# RLP41 Receptor-like protein 41 in Arabidopsis thaliana [Q9LJS2]

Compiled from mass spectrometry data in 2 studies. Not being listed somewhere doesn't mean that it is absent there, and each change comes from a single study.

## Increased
- ciaf1-1 mutant vs wild type Col-0 — leaves of mature rosette of Arabidopsis thaliana — 2.1× (n=2)
- pNHP1 line vs wild type — leaves of 28-day-old Arabidopsis thaliana plants — quantified only in pNHP1 (n=3)
- pNHP2 line vs wild type — leaves of 28-day-old Arabidopsis thaliana plants — quantified only in pNHP2 (n=3)